Title: NTAN1 (Protein N-terminal asparagine amidohydrolase), Homo sapiens

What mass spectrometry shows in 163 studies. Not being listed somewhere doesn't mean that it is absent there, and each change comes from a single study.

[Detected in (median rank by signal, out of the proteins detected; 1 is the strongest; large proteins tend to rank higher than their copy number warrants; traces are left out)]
- 2-cell embryo; rank 700 of 6100 (1 study)
- germinal vesicle oocytes; rank 760 of 6000 (1 study)
- blastocyst; rank 1000 of 5800 (1 study)
- oocytes; rank 620 of 1900 (1 study)
- VL-17A cells; rank 1600 of 6100 (1 study)
- gingival fibroblasts (Homo sapiens with Human alphaherpesvirus 1); rank 2100 of 5200 (1 study)
- mesenchymal stem cells; rank 2500 of 6900 (2 studies, 1400 to 3600)
- dermal fibroblasts; rank 2300 of 5700 (5 studies, 1800 to 3600)
- fibroblasts; rank 2200 of 4700 (3 studies, 770 to 3200)
- SK-N-BE(2) cells; rank 2800 of 7600 (1 study)
- monocyte-derived macrophages; rank 2500 of 5700 (3 studies, 2100 to 3100)
- liver; rank 2500 of 5500 (2 studies, 1800 to 3200)
- 1321N1 cells; rank 3600 of 11000 (1 study)
- foreskin fibroblasts; rank 2900 of 7200 (1 study)
- colon; rank 2400 of 4800 (1 study)
- skin fibroblasts; rank 2500 of 5100 (4 studies, 2100 to 3400)
- RCC4 cells; rank 2800 of 6300 (1 study)
- synovial membrane; rank 2900 of 7000 (1 study)
- endothelial cells; rank 2400 of 4300 (1 study)
- mesangial cells; rank 3000 of 6800 (1 study)
- breast tumor; rank 2900 of 6700 (1 study)
- liver endothelial cells; rank 3400 of 8400 (1 study)
- microglia; rank 3200 of 7200 (1 study)
- fibroblasts (Homo sapiens with Murine respirovirus); rank 3200 of 7300 (1 study)
- blood outgrowth endothelial cells; rank 3400 of 8300 (1 study)
- HFFF-TERT fibroblasts; rank 3200 of 6900 (2 studies, 3000 to 3300)
- mammary epithelial and breast cancer cell lines; rank 2500 of 4300 (1 study)
- neutrophils; rank 2700 of 5000 (1 study)
- endothelial colony forming cells; rank 3500 of 8300 (1 study)
- HFFF-TERT fibroblasts (Homo sapiens with Vaccinia virus); rank 3200 of 6900 (2 studies, 3200 to 3300)
- lung endothelial cells; rank 3600 of 8500 (1 study)
- iPSC-derived macrophages; rank 3400 of 7200 (2 studies, 2500 to 4200)
- 1BR3-hTERT cells; rank 3400 of 7400 (1 study)
- HFFF2 cells (Homo sapiens with Human betaherpesvirus 5); rank 3300 of 6800 (1 study)
- HFFF-TERT fibroblasts (Homo sapiens with Human betaherpesvirus 5); rank 3300 of 7000 (2 studies, 2500 to 4100)
- HFFF2 cells; rank 3300 of 6700 (1 study)
- kidney endothelial cells; rank 3800 of 8500 (1 study)
- CD34+ hematopoietic stem/progenitor cells; rank 3500 of 7000 (1 study)
- aortic endothelial cells; rank 3800 of 8600 (1 study)
- cardiac endothelial cells; rank 3800 of 8400 (1 study)
- soleus muscle; rank 3200 of 5800 (1 study)
- PANC-1 cells; rank 3800 of 8200 (2 studies, 2600 to 5100)
- BT-549 cells; rank 3700 of 7500 (1 study)
- SK-MEL-28 cells; rank 4500 of 11000 (1 study)
- MD55A3 cells; rank 3900 of 7700 (1 study)
- brain endothelial cells; rank 4200 of 8500 (1 study)
- liver sinusoidal endothelial cells; rank 3700 of 6800 (1 study)
- THP-1 macrophages; rank 3600 of 6300 (2 studies, 2600 to 4600)
- lentoid bodies; rank 4300 of 8700 (1 study)
- dermal lymphatic endothelial cells; rank 3100 of 4600 (1 study)
- HT-1080 cells; rank 3300 of 5000 (1 study)
- HUVEC; rank 4400 of 8900 (2 studies, 3800 to 5000)
- LM2 cells; rank 4000 of 7400 (1 study)
- embryoid bodies; rank 4000 of 7200 (1 study)
- aortic smooth muscle cells; rank 3400 of 5300 (1 study)
- OVCAR-8 cells; rank 3700 of 6000 (1 study)
- kidney tubular epithelial cells; rank 4600 of 9200 (1 study)
- embryonic stem cells; rank 4500 of 8900 (3 studies, 4400 to 5900)
- bronchial epithelial cells; rank 3500 of 5500 (1 study)
- iPSC-derived astrocytes; rank 4000 of 6900 (2 studies, 3300 to 4700)
- HFFF-TERT fibroblasts (Homo sapiens with human cytomegalovirus); rank 3700 of 5800 (1 study)
- hESC-derived organoids; rank 4100 of 7200 (1 study)
- pleura; rank 3700 of 5500 (1 study)
- umbilical vein endothelial cells; rank 4000 of 6500 (1 study)
- lymphoma cell lines; rank 4700 of 9100 (1 study)
- T cells; rank 3600 of 5100 (1 study)
- BJ-5ta cells; rank 4000 of 6400 (1 study)
- tumor; rank 4000 of 6200 (1 study)
- MM.1S cells; rank 4300 of 7000 (3 studies, 4000 to 4700)
- synovial fibroblasts; rank 3900 of 6000 (1 study)
- GSC456 glioblastoma stem cells; rank 4300 of 7000 (1 study)
- Calu-3 cells (Homo sapiens with Severe acute respiratory syndrome coronavirus 2); rank 4400 of 7400 (1 study)
- SK-MEL-2 cells; rank 4200 of 6600 (1 study)
- Ramos cells; rank 4300 of 6800 (1 study)
- QBI-293 cells; rank 4300 of 7000 (1 study)
- osteoblasts; rank 4400 of 7100 (1 study)
- MDA-MB-468 cells; rank 5400 of 11000 (1 study)
- A549 cells; rank 4700 of 7900 (5 studies, 3500 to 5600)
- SH-SY5Y cells; rank 5000 of 8700 (7 studies, 3900 to 6700)
- cholangiocytes; rank 4600 of 7500 (1 study)
- U2OS cells; rank 4900 of 8100 (4 studies, 4000 to 6400)
- Mast97 cells; rank 5000 of 8700 (1 study)
- HepG2 cells; rank 4800 of 7800 (9 studies, middle half 4500 to 5100)
- articular chondrocytes; rank 4600 of 7200 (1 study)
- EBC-1 cells; rank 4600 of 7100 (1 study)
- Huh7 cells; rank 5600 of 10000 (2 studies, 4400 to 6900)
- A375 cells; rank 5200 of 8600 (2 studies, 4900 to 5400)
- GP2d cells; rank 4600 of 6700 (1 study)
- bone marrow mesenchymal stem cells; rank 4700 of 7100 (1 study)
- THP-1 macrophages (Homo sapiens with Vaccinia virus); rank 4800 of 7200 (1 study)
- SK-MEL-147 cells; rank 5000 of 8000 (1 study)
- IMR-90 cells; rank 4900 of 7500 (1 study)
- fibroblasts (Homo sapiens with human cytomegalovirus); rank 4600 of 6600 (1 study)
- MEL202 R625G-DEG cells; rank 5000 of 7900 (1 study)
- pancreatic tumor; rank 5100 of 8200 (2 studies, 4400 to 5900)
- placenta barrier model; rank 4800 of 7000 (1 study)
- OCI-Ly1 cells; rank 5100 of 7900 (1 study)
- HEK293T cells; rank 5300 of 8500 (3 studies, 3200 to 6200)
- Jurkat cells; rank 5000 of 7700 (3 studies, 4300 to 5700)
- giant cell tumor of bone cells; rank 4800 of 7000 (1 study)
- H441 cells; rank 5000 of 7600 (1 study)
- HCT116 cells; rank 5500 of 9000 (3 studies, 2600 to 7000)
- THP-1 cells; rank 4900 of 7100 (1 study)
- iPSC-derived cardiomyocytes; rank 5400 of 8600 (2 studies, 4300 to 6600)
- mammary xenograft tumor (Homo sapiens with Mus musculus); rank 5400 of 8300 (1 study)
- MDA-MB-231 cells; rank 5700 of 9400 (3 studies, 5000 to 6100)
- 22Rv1 cells; rank 5100 of 7300 (1 study)
- urothelial cells; rank 5200 of 7500 (1 study)
- colorectal tumor; rank 6000 of 10000 (1 study)
- MAST109 cells; rank 5600 of 8700 (1 study)
- MCF-7 cells; rank 5400 of 8000 (5 studies, 3800 to 5600)
- HMy2.C1R cells; rank 5300 of 7700 (1 study)
- urothelial cells (Homo sapiens with BK polyomavirus); rank 5200 of 7500 (1 study)
- KCNR cells; rank 5700 of 8700 (1 study)
- induced pluripotent stem cells; rank 5500 of 8000 (3 studies, 4100 to 6700)
- LPS141 cells; rank 5600 of 8200 (1 study)
- head and neck squamous cell carcinoma tumor; rank 6000 of 9200 (1 study)
- PSN1 cells; rank 5900 of 8900 (1 study)
- PC-3 cells; rank 6000 of 9000 (1 study)
- HEK293 cells; rank 5900 of 8700 (3 studies, 3900 to 7300)
- LNCaP cells; rank 6100 of 8800 (1 study)
- LS180 cells; rank 6800 of 11000 (1 study)

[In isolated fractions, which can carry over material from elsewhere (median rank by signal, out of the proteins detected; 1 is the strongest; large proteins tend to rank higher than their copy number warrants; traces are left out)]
- T47D cells, mitochondria; rank 57 of 2100 (1 study)
- MCF-12F cells, mitochondria; rank 66 of 2100 (1 study)

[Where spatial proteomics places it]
- cytosol; U2OS cells, HEK293 cells, SGBS preadipocytes
- cytosol, including cytoskeleton; MCF7 cells

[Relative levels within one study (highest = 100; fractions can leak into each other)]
- autonomic ganglia cancer cell lines 100, haematopoietic and lymphoid cancer cell lines 64, thyroid cancer cells 56, stomach cancer cell lines 55, down to upper aerodigestive tract cancer cell lines 26
- HCC1187 cells 100, BT-549 cells 83, MCF7 cells 83, HCC70 cells 83, down to SK-BR-3 cells 53
- foreskin fibroblasts 100, embryoid bodies 56, induced pluripotent stem cells 56
- SK-MEL-1 cells 100, G-361 cells 77, SK-MEL-3 cells 59, A375 cells 51, down to RPMI-7951 cells 41

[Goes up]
- SARS-CoV-2 infection (24 h) vs mock [human Calu-3 cells]: 1.8× (n=3)
- gefitinib-resistant HCC827/GR vs parental HCC827 [human HCC827 lung adenocarcinoma cells]: 3.1× (n=3)
- PHD2 and GSTP1 double knockout vs control [human HT29 colorectal cancer cells]: 1.7× (n=3)
- day 1 vs day 0 of neuronal differentiation [H9 human embryonic stem cells differentiating into induced neurons by NGN2 induction]: 1.4× (n=2)
- day 2 vs day 0 of neuronal differentiation [H9 human embryonic stem cells differentiating into induced neurons by NGN2 induction]: 1.9× (n=2)
- day 4 vs day 0 of neuronal differentiation [H9 human embryonic stem cells differentiating into induced neurons by NGN2 induction]: 1.8× (n=2)
- day 6 vs day 0 of neuronal differentiation [H9 human embryonic stem cells differentiating into induced neurons by NGN2 induction]: 1.9× (n=2)
- day 12 vs day 0 of neuronal differentiation [H9 human embryonic stem cells differentiating into induced neurons by NGN2 induction]: 1.4× (n=2)
- palbociclib (7 days) vs DMSO, in serum-containing medium [human MDA-MB-231 breast cancer cells]: 1.4× (n=2)
- palbociclib (7 days) vs DMSO, serum-free medium for the last 24 h [human MDA-MB-231 breast cancer cells]: 1.3× (n=3)
- radioresistant vs parental (radiosensitive) [human MDA-MB-231 triple-negative breast cancer cells]: 1.5× (n=3)
- palbociclib alone (enlarged) vs palbociclib plus Torin1 for 6 days [human RPE1 cells arrested in G1 with palbociclib]: 1.5× (n=3)
- differentiated vs undifferentiated, wild type [human SH-SY5Y neuroblastoma cells]: 2.7× (n=3)
- FT671 vs DMSO, undifferentiated [human SH-SY5Y neuroblastoma cells]: 1.6× (n=3)

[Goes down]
- EBV infection (2 days) vs uninfected [primary B cells isolated from human peripheral blood and cultured]: 1.7× (n=3)
- EBV infection (4 days) vs uninfected [primary B cells isolated from human peripheral blood and cultured]: 1.5× (n=3)
- DZNep vs vehicle, mock-infected [primary normal human bronchial epithelial cells (NHBE) grown in culture]: 1.6× (n=6)
- SARS-CoV infection vs mock, both vehicle-treated [primary normal human bronchial epithelial cells (NHBE) grown in culture]: 2.1× (n=6)
- SARS-CoV-2 infection vs mock, both vehicle-treated [primary normal human bronchial epithelial cells (NHBE) grown in culture]: 2.7× (n=6)
- acetaminophen vs DMSO vehicle [human HepG2 hepatoma cells]: 1.7× (n=3)
- MG132 (from 2 h after infection) vs no MG132, in vaccinia virus infection at 12 h [human HFFF-TERT fibroblasts]: 1.3× (n=3)
- day 14 of neuronal induction vs undifferentiated iPSCs [human iPSC-derived cells carrying doxycycline-inducible NGN2, cultured feeder-free]: 1.5× (n=3)
- iPSC 201B7 vs parental dermal fibroblasts [human induced pluripotent stem cells 201B7 vs human dermal fibroblasts HDF1388 in culture]: 4.1× (n=3)
- day 10 of neuronal differentiation vs undifferentiated iPSCs [human KOLF2.1J iPSCs differentiated into neurons in culture]: 1.6× (n=5)
- day 14 of neuronal differentiation vs undifferentiated iPSCs [human KOLF2.1J iPSCs differentiated into neurons in culture]: 2.5× (n=5)
- day 21 of neuronal differentiation vs undifferentiated iPSCs [human KOLF2.1J iPSCs differentiated into neurons in culture]: 3.4× (n=5)
- day 28 of neuronal differentiation vs undifferentiated iPSCs [human KOLF2.1J iPSCs differentiated into neurons in culture]: 4.3× (n=5)
- day 11 of differentiation vs day 0 iPSCs [human Ff-I01 iPSCs differentiated into hepatocyte-like cells in 2D culture]: 1.9× (n=3)
- day 13 of differentiation vs day 0 iPSCs [human Ff-I01 iPSCs differentiated into hepatocyte-like cells in 2D culture]: 2.2× (n=3)
- day 17 of differentiation vs day 0 iPSCs [human Ff-I01 iPSCs differentiated into hepatocyte-like cells in 2D culture]: 3.1× (n=2)
- chronic BRAF-inhibitor resistant vs parental, both DMSO-treated [human K029A melanoma cells]: 1.7× (n=3)
- lymphocyte-rich hepatocellular carcinoma vs adjacent normal tissue [formalin-fixed paraffin-embedded liver tissue from patients with hepatocellular carcinoma]: 2.9× (n=13)
- long-term estrogen-deprived (LTED) vs parental, both serum-starved and unstimulated [human MCF7 breast cancer cells]: 1.5× (n=3)
- tamoxifen-resistant (TAMR) vs parental, both serum-starved and unstimulated [human MCF7 breast cancer cells]: 1.9× (n=3)
- M1 polarization (LPS + IFN-gamma) vs M2 polarization (IL-4 + IL-13) [in vitro polarized macrophages derived from blood monocytes of healthy donors]: 5.3× (n=3)
- temozolomide for 6 days vs untreated [human U251 glioblastoma cells under continuous temozolomide treatment]: 1.7× (n=5)
- temozolomide for 10 days vs untreated [human U251 glioblastoma cells under continuous temozolomide treatment]: 1.7× (n=5)

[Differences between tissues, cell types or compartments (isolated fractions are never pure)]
- nucleus vs cytosol, resting cells [Homo sapiens CD4+ T cells]: 3.1× lower (n=3)
- membrane/organelle fraction vs cytosol, resting cells [Homo sapiens CD4+ T cells]: 2.7× lower (n=3)
- fibroblasts vs iPSCs [Homo sapiens]: 1.8× higher (n=3)
- immortalized HCMEC/D3 cells vs primary HBMVEC [Homo sapiens]: 2.2× lower (n=3)
- HepG2 cells vs PH5CH hepatocytes [Homo sapiens]: 2.4× higher (n=3)